Neutral lipids and ceramides in NRF2-depleted human A549 cells rescued with a Neh4/5-mutant NRF2 versus a luciferase control

A549 lung adenocarcinoma cells have constitutively active NRF2 because KEAP1 is mutated, and they depend on it for growth. In both lines, doxycycline (2.5 ng/ml for 48 h) induces an shRNA against endogenous NRF2. One line carries an NRF2 rescue construct whose Neh4 and Neh5 domains are mutated so that it cannot recruit CBP/p300, and the other carries a luciferase control. Contrary to the usual view that NRF2 needs CBP/p300 coactivation and enhanced glutathione production to support growth, this study found that the mutant still rescued NRF2-dependent growth, although CBP/p300 was needed for NRF2-driven glutathione accumulation.

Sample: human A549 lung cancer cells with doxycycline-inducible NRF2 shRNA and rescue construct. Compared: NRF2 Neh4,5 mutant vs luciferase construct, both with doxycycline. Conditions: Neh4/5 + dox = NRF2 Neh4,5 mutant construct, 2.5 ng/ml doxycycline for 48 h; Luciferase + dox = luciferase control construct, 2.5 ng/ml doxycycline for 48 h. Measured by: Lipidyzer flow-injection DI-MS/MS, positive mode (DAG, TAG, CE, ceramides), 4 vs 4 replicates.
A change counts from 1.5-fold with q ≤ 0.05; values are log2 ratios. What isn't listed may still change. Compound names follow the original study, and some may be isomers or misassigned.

Of 492 compounds tested, 12 were higher and 53 lower in “Neh4/5 + dox” than in “Luciferase + dox”.

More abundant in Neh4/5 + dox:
Name,Log2 fold change,Replicates agreeing
TG 18:0_28:1,+1.0,3/3
CE 24:1,+1.0,4/4
CE 24:0,+0.8,4/4
TG 18:0_36:1,+0.8,4/4
CE 20:1,+0.7,4/4
CE 20:2,+0.7,4/4
CE 14:0,+0.7,4/4
TG 18:0_32:0,+0.6,4/4
CE 22:1,+0.6,4/4
CE 18:0,+0.6,4/4
TG 18:0_34:0,+0.6,4/4
CE 14:1,+0.6,4/4

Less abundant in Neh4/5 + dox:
Name,Log2 fold change,Replicates agreeing
DG 18:2_20:3,-1.4,2/2
DG 18:1_20:3,-1.3,3/3
DG 16:1_20:2,-1.3,4/4
TG 22:6_33:1,-1.2,4/4
DG 16:1_18:2,-1.1,4/4
DG 18:1_18:2,-1.1,4/4
Cer 18:1;O2/26:1,-1.1,4/4
DG 16:1_20:4,-1.1,4/4
DG 18:2_20:4,-1.0,2/2
TG 20:4_38:6,-1.0,2/2
DG 18:1_20:2,-1.0,4/4
Cer 18:1;O2/22:1,-0.9,4/4
DG 16:0_18:2,-0.9,4/4
DG 18:1_20:4,-0.9,4/4
TG 22:6_38:6,-0.9,4/4
HexCer with a 22:1 acyl chain,-0.9,4/4
HexCer with a 26:1 acyl chain,-0.9,4/4
DG 16:0_20:4,-0.9,4/4
DG 18:1_22:5,-0.9,3/3
DG 16:1_22:6,-0.9,4/4
DG 16:0_22:6,-0.9,4/4
TG 22:4_36:3,-0.8,4/4
DG 14:0_18:2,-0.8,4/4
TG 22:5_38:6,-0.8,4/4
TG 18:2_40:5,-0.8,4/4
DG 18:1_18:1,-0.8,4/4
DG 14:0_16:1,-0.8,4/4
HexCer with a 24:1 acyl chain,-0.8,4/4
TG 22:5_38:5,-0.8,4/4
DG 16:1_18:1,-0.7,4/4
HexCer with a 26:0 acyl chain,-0.7,4/4
Cer 18:1;O2/24:1,-0.7,4/4
TG 14:0_38:4,-0.7,4/4
HexCer 18:1;O2/18:1,-0.7,4/4
DG 18:1_22:6,-0.7,4/4
DG 14:0_16:0,-0.7,4/4
DG 16:1_16:1,-0.7,4/4
DG 18:1_20:1,-0.7,4/4
HexCer 18:1;O2/14:0,-0.7,4/4
TG 20:3_36:3,-0.7,4/4
TG 22:6_38:4,-0.7,4/4
TG 20:4_38:4,-0.6,4/4
TG 22:6_34:3,-0.6,4/4
TG 22:6_38:5,-0.6,4/4
Cer 18:1;O2/26:0,-0.6,4/4
Cer 18:0;O2/24:1,-0.6,4/4
DG 16:0_16:0,-0.6,4/4
DG 16:0_16:1,-0.6,4/4
Cer 18:0;O2/16:0,-0.6,4/4
TG 20:3_36:2,-0.6,4/4
DG 14:0_18:1,-0.6,4/4
TG 20:3_36:4,-0.6,4/4
TG 20:3_32:2,-0.6,4/4

Compared with NRF2-depleted control cells, cells rescued with the mutant have less of many diacylglycerols that carry 18:2, 20:3 or 20:4 chains, and less of several long-chain ceramides and hexosylceramides. Saturated and monounsaturated cholesteryl esters are higher, as are triacylglycerols containing stearate.